== Homo sapiens BTBD8 (BTB/POZ domain-containing protein 8) ==

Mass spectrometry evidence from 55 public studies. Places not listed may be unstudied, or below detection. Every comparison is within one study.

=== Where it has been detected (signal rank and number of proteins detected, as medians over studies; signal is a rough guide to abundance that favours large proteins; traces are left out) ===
motor cortex | rank 290 of 3000 (1 study)
dorsolateral prefrontal cortex | rank 660 of 2800 (1 study)
white matter | rank 1300 of 6900 (1 study)
prefrontal cortex | rank 1400 of 5100 (2 studies, 1100 to 1700)
cerebral cortex | rank 1600 of 5500 (4 studies, 780 to 3400)
premotor cortex | rank 1600 of 3700 (1 study)
frontal cortex | rank 2000 of 5500 (2 studies, 1800 to 2200)
hippocampus | rank 1800 of 4200 (3 studies, 1500 to 3600)
hippocampal graft (Homo sapiens with Mus musculus) | rank 2500 of 7600 (1 study)
cerebellum | rank 1800 of 3800 (1 study)
iPSC-derived cortical neurons | rank 2100 of 4600 (1 study)
entorhinal cortex | rank 2200 of 4800 (1 study)
RCC4 cells | rank 2500 of 6300 (1 study)
A431 cells | rank 3100 of 7900 (1 study)
perirhinal cortex | rank 2400 of 4900 (1 study)
occipital cortex | rank 2200 of 3800 (1 study)
temporal cortex | rank 2600 of 5300 (1 study)
sensorimotor cortex | rank 2100 of 3200 (1 study)
parietal cortex | rank 2300 of 3700 (1 study)
Purkinje cells | rank 2200 of 3400 (1 study)
cortical organoids | rank 3000 of 6100 (1 study)
urothelial cells | rank 3500 of 7500 (1 study)
urothelial cells (Homo sapiens with BK polyomavirus) | rank 3500 of 7500 (1 study)
brain | rank 2600 of 3800 (1 study)
midbrain organoids | rank 3500 of 6300 (1 study)
HFFF-TERT fibroblasts (Homo sapiens with Human betaherpesvirus 5) | rank 4000 of 7800 (1 study)
CA1 region of hippocampus | rank 3600 of 5300 (1 study)
cultured breast cell line | rank 4200 of 6900 (1 study)
HEK293 cells | rank 4200 of 6700 (2 studies, 840 to 7500)
renal proximal tubular epithelial cells | rank 4500 of 7500 (1 study)
iPSC-derived neural cells | rank 4800 of 8300 (1 study)
renal proximal tubular epithelial cells (Homo sapiens with BK polyomavirus) | rank 4700 of 7500 (1 study)
NCI-H2030 cells | rank 5100 of 7900 (1 study)
foreskin fibroblasts | rank 5700 of 8800 (1 study)
MDA-MB-468 cells | rank 7200 of 11000 (1 study)
LS180 cells | rank 7500 of 11000 (1 study)
Huh7 cells | rank 7500 of 11000 (1 study)

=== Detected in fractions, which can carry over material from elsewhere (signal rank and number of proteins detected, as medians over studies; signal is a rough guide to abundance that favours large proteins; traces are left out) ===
hippocampus, lysis buffer extract | rank 890 of 4300 (1 study)
cerebral cortex, synaptoneurosomes | rank 1100 of 5400 (1 study)
hippocampus, RIPA buffer extract | rank 1200 of 4200 (1 study)
brain white matter, myelin | rank 1300 of 4600 (1 study)
retina, lysis buffer extract | rank 1300 of 4400 (1 study)

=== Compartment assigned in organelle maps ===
microtubule cytoskeleton | HEK293 cells
nucleus | Flp-In 293 cells

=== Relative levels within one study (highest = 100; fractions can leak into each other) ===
DND-41 cells 100, P12-ICHIKAWA cells 69, A3 cells 64, KARPAS-45 cells 63, down to Kasumi-10 cells 23
A431 cells 100, NCI-H2030 cells 31

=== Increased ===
cortical organoids (IDMA medium) vs undifferentiated iPSCs — 10-week cortical organoids differentiated from human induced pluripotent stem cells vs human induced pluripotent stem cells (UCLiOO017-A-1 line) — quantified only in IDMA organoid (n=3)
cortical organoids (BrainPhys medium) vs undifferentiated iPSCs — 10-week cortical organoids differentiated from human induced pluripotent stem cells vs human induced pluripotent stem cells (UCLiOO017-A-1 line) — quantified only in BrainPhys organoid (n=3)
14 days of differentiation (PBS) vs undifferentiated — human neural stem cells differentiated in culture for 14 days vs human neural stem cells in culture — quantified only in PBS (n=3)
embryoid body differentiation vs undifferentiated stem cells — embryoid bodies differentiated from human H9 embryonic stem cells vs human H9 embryonic stem cells — 1.5-fold (n=3)
embryoid body differentiation vs undifferentiated stem cells — embryoid bodies differentiated from human HS980 embryonic stem cells vs human HS980 embryonic stem cells — 3.3-fold (n=3)
5 µM FRB56 vs untreated — patient-derived GNS166 glioma stem cells cultured as adherent neural stem cell cultures — 1.5-fold (n=4)
gefitinib-resistant HCC827/GR vs parental HCC827 — human HCC827 lung adenocarcinoma cells — 2-fold (n=3)
KRAS G12D vs wild-type KRAS expression — human HEK293 Flp-In T-REx cells with tetracycline-induced KRAS-APEX2 fusion — 1.6-fold (n=3)
miR-34a vs negative control siRNA — human HEK293T cells — 1.6-fold (n=5)
abasic-modified miR-34a vs negative control siRNA — human HEK293T cells — 1.4-fold (n=5)
replicative senescent vs proliferative — NP-40-soluble fraction of human IMR90 lung fibroblasts — 2.7-fold (n=4)
serum starvation (0.01% FBS, 1 day) vs complete medium — proliferative early-passage human IMR90 lung fibroblasts — 2-fold (n=3)
replicative senescence vs proliferative cells — human IMR90 lung fibroblasts — 1.9-fold (n=4)
replicative senescence vs proliferative — human IMR90 lung fibroblasts — 2.1-fold (n=4)
replicative senescence vs proliferative, both treated with 8 uM Bortezomib for 4 h — human IMR90 lung fibroblasts — 1.9-fold (n=4)
Ngn2-induced neurons (18 days) vs hiPSCs — human hiPSC-derived Ngn2-induced neurons vs human hiPSCs — 52-fold (n=2)
compound T (48 h) vs DMSO — human PC3 cells — 1.6-fold (n=3)
8 days vs 0 min of differentiation — human pluripotent stem cells differentiating into cerebral organoids — 1.3-fold (n=4)

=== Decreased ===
Inflachromene (5 days) vs untreated — proliferative early-passage human IMR90 lung fibroblasts — 4.6-fold (n=3)
DMAG-17 (3 days) vs untreated — proliferative early-passage human IMR90 lung fibroblasts — 1.6-fold (n=3)
iPSC 201B7 vs parental dermal fibroblasts — human induced pluripotent stem cells 201B7 vs human dermal fibroblasts HDF1388 in culture — quantified only in Fibroblasts (n=3)
H1N1 (MOI 5, 5 days) vs mock infection — human iPSC-derived (KOLF2.1J) neurons differentiated for 21 days — 1.6-fold (n=3)
HSV-1 (MOI 0.1, 5 days) vs mock infection — human iPSC-derived (KOLF2.1J) neurons differentiated for 21 days — 3.2-fold (n=3)
HSV-1 (MOI 1, 5 days) vs mock infection — human iPSC-derived (KOLF2.1J) neurons differentiated for 21 days — 4.6-fold (n=3)
erdafitinib-resistant vs parental — human JMSU1 bladder cancer cells — 1.7-fold (n=3)
differentiation day 3 (72 h) vs proliferating myoblasts (day -1) — immortalized human KM155C25 skeletal muscle satellite cells — 1.4-fold (n=3)
differentiation day 4 (96 h) vs proliferating myoblasts (day -1) — immortalized human KM155C25 skeletal muscle satellite cells — 1.3-fold (n=3)
palbociclib (7 days) vs DMSO, serum-free medium for the last 24 h — human MDA-MB-231 breast cancer cells — 1.5-fold (n=3)
10 µM TBBPA vs DMSO (8 days) — in vitro differentiated human SGBS adipocytes — 1.6-fold (n=4)

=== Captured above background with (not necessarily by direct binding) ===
PSMA4-BirA* pull-down vs BirA* alone — streptavidin pull-downs from human HEK293T (Flp-In T-REx 293) cells with tetracycline-induced expression of the biotin ligase BirA*, grown with biotin — 2.7-fold (n=4)
STAT1-TurboID vs TurboID-GFP, both with IFN-α2 for 20 min — streptavidin pull-downs of biotinylated proteins from human MRC-5/hTERT lung fibroblasts expressing TurboID fusions — quantified only in STAT1 20 min (n=3)

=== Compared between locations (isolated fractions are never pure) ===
isolated cerebral vessels vs bulk cortical tissue — cortical brain tissue of healthy adult humans — 7.6-fold lower (n=4)

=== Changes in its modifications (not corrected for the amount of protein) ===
S1302 phosphorylation (Q5XKL5): cisplatin for 24 h vs untreated, V5 control cells — human OVCAR5 ovarian cancer cells — quantified only in V5 cisplatin 24h (n=4)